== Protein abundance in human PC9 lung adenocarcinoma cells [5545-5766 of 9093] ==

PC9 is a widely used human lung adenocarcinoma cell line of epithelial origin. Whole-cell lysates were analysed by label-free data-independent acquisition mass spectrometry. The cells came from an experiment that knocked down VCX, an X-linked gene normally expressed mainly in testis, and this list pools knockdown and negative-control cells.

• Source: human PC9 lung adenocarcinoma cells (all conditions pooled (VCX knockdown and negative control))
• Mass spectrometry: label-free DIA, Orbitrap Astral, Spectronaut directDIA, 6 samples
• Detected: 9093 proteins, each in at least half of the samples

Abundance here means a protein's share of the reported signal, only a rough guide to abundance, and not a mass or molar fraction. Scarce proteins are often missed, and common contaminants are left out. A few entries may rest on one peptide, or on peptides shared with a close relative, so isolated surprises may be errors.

id	share (ppm)	found in
7705505	18	6/6
11545731	18	6/6
11641411	18	6/6
31543906	18	6/6
117968328	18	6/6
120587019	18	6/6
21493022	18	6/6
38788219	18	6/6
5454096	18	6/6
51479192	18	6/6
24308350	18	6/6
73747881	18	6/6
56790919	18	6/6
33356179	18	6/6
251831107	18	6/6
109637759	18	6/6
130484567	18	6/6
312283646	18	6/6
119395740	18	6/6
46195765	18	6/6
110431370	18	6/6
42415492	18	6/6
338753391	18	6/6
8923394	18	6/6
54111428	18	6/6
31317224	18	6/6
104485446	17	6/6
41350212	17	6/6
38045908	17	6/6
45447090	17	6/6
30425438	17	6/6
255683386	17	6/6
13027640	17	6/6
4557565	17	6/6
433282971	17	6/6
295293175	17	6/6
4505931	17	6/6
5453950	17	6/6
72534740	17	6/6
225637560	17	6/6
22749479	17	6/6
157426856	17	6/6
338827685	17	6/6
13236579	17	6/6
33589861	17	6/6
7657522	17	6/6
263190666	17	6/6
430768608	17	6/6
118600965	17	6/6
76159293	17	6/6
21389589	17	6/6
262050538	17	6/6
116256350	17	6/6
55741675	17	6/6
257467639	17	6/6
45545435	17	6/6
165932391	17	6/6
16418467	17	6/6
300192961	17	6/6
110349759	17	6/6
194440660	17	6/6
215983098	17	6/6
221316650	17	6/6
157694499	17	6/6
22749085	17	6/6
32490561	17	6/6
6912622	17	6/6
8922886	17	6/6
507834063	17	6/6
57242761	17	6/6
156104897	17	6/6
255759952	17	6/6
89363020	17	6/6
39753961	17	6/6
216547942	17	6/6
403501446	17	6/6
31044440	17	6/6
157388949	17	6/6
40317634	17	6/6
296011010	17	6/6
52426745	17	6/6
44662830	17	6/6
284448556	17	6/6
148491080	17	6/6
7661820	17	6/6
290656936	17	6/6
239047271	17	6/6
71774197	17	6/6
297307111	17	6/6
4502619	17	6/6
8051593	17	6/6
148612842	17	6/6
40254938	17	6/6
5032281	17	6/6
40316839	17	6/6
53829376	17	6/6
124517691	17	6/6
312596871	17	6/6
4507811	17	6/6
18105054	17	6/6
41281683	17	6/6
62241001	17	6/6
30520333	17	6/6
13376854	17	6/6
221316663	17	6/6
21389361	17	6/6
197382691	17	6/6
511093989	17	6/6
61676091	17	6/6
85838511	17	6/6
110347427	17	6/6
19923642	17	6/6
5729858	17	6/6
87578396	17	6/6
31377709	17	6/6
100913189	17	6/6
217272851	17	5/6
41393551	17	6/6
5453668	17	6/6
15011941	17	6/6
397138164	17	5/6
4506401	17	6/6
21361684	17	6/6
61742164	17	6/6
148727368	17	6/6
4758576	17	6/6
157502191	17	6/6
116256451	17	6/6
58331173	17	4/6
188528710	17	6/6
29171740	17	6/6
189217863	17	6/6
71143123	17	6/6
291190154	17	6/6
13435364	17	6/6
198041928	17	6/6
108389176	17	6/6
57165366	17	6/6
154800469	17	6/6
73760415	17	6/6
304555588	17	6/6
27501458	17	6/6
55956801	17	6/6
156104872	17	6/6
207029439	17	6/6
4757836	17	6/6
157388989	17	6/6
330688436	17	6/6
224809578	17	6/6
46852172	16	6/6
221139926	16	6/6
308199448	16	6/6
4503129	16	6/6
23510356	16	6/6
10880134	16	6/6
54607029	16	6/6
19923929	16	6/6
31982881	16	6/6
58761510	16	6/6
18158416	16	6/6
56118310	16	6/6
259906440	16	6/6
183396783	16	6/6
300244518	16	6/6
154240706	16	6/6
110227613	16	6/6
4502395	16	6/6
510937004	16	6/6
156105693	16	6/6
22547197	16	6/6
20149663	16	6/6
54633317	16	6/6
13027630	16	6/6
222537719	16	6/6
222136634	16	6/6
24308440	16	6/6
54792096	16	6/6
57242766	16	6/6
41055953	16	6/6
18426967	16	6/6
507417954	16	6/6
11415052	16	6/6
93141204	16	6/6
20149500	16	6/6
109715866	16	6/6
27544927	16	6/6
4758486	16	6/6
10835218	16	6/6
196259805	16	6/6
187608545	16	6/6
11761626	16	6/6
47717123	16	6/6
7019381	16	6/6
57863246	16	6/6
118130815	16	6/6
209413766	16	6/6
10092677	16	6/6
163310749	16	6/6
4504695	16	6/6
6005760	16	6/6
150417981	16	6/6
188035928	16	6/6
7661728	16	6/6
23397574	16	6/6
157266328	16	6/6
19923736	16	6/6
7656971	16	6/6
4826862	16	6/6
93102389	16	6/6
7661696	16	6/6
21237805	16	6/6
156564384	16	6/6
207113186	16	6/6
429535832	16	6/6
157738667	16	6/6
154744870	16	6/6
40548372	16	6/6
297374760	16	6/6
16357477	16	6/6
14149718	16	6/6
21493033	16	6/6
39753959	16	6/6